Alpha-mannosidase (MAN2B1), Sus scrofa

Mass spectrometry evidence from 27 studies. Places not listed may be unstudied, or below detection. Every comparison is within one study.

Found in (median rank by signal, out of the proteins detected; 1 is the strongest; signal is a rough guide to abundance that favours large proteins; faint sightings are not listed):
- kidney [rank 370 of 3300 (1 study)]
- cerebrospinal fluid [rank 200 of 740 (1 study)]
- blood plasma [rank 260 of 1000 (1 study)]
- bladder urothelium [rank 200 of 490 (1 study)]
- pancreatic ductal organoids [rank 840 of 8300 (1 study)]
- liver [rank 740 of 5600 (1 study)]
- endometrium [rank 870 of 5100 (1 study)]
- airway leukocytes [rank 640 of 2400 (1 study)]
- anterior pituitary cells [rank 1300 of 6400 (1 study)]
- lung [rank 1200 of 4600 (1 study)]
- sperm [rank 840 of 1700 (1 study)]
- stomach fundus [rank 1000 of 2400 (1 study)]
- stomach pylorus [rank 1100 of 3000 (1 study)]
- lung lower lobe [rank 1200 of 3200 (1 study)]
- lung [rank 1500 of 4200 (2 studies, 1200 to 1700)]
- longissimus dorsi muscle [rank 1700 of 5100 (1 study)]
- distal colon [rank 1400 of 3200 (1 study)]
- lung upper lobe [rank 1300 of 2900 (1 study)]
- glomerulus [rank 920 of 1400 (1 study)]
- pancreas [rank 2000 of 6500 (2 studies, 1000 to 3000)]
- fermented sausage (Sus scrofa with Lactococcus lactis) [rank 1100 of 1900 (1 study)]
- granulosa cells [rank 1600 of 3700 (2 studies, 1400 to 1800)]
- sperm [rank 1200 of 1800 (1 study)]
- cerebral cortex [rank 2000 of 4600 (1 study)]
- breast [rank 1400 of 2200 (1 study)]
- ileum [rank 1700 of 3300 (1 study)]
- caudate nucleus [rank 2200 of 5100 (1 study)]
- duodenum [rank 1900 of 3500 (1 study)]
- proximal colon [rank 2100 of 3500 (1 study)]
- heart left ventricle [rank 2400 of 3500 (1 study)]

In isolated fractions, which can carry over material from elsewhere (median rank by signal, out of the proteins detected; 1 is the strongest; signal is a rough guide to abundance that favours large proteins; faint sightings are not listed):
- seminal plasma, extracellular vesicles [rank 130 of 1800 (1 study)]
- kidney, cytosol [rank 280 of 1600 (1 study)]
- blood plasma, depleted of abundant proteins [rank 280 of 1100 (1 study)]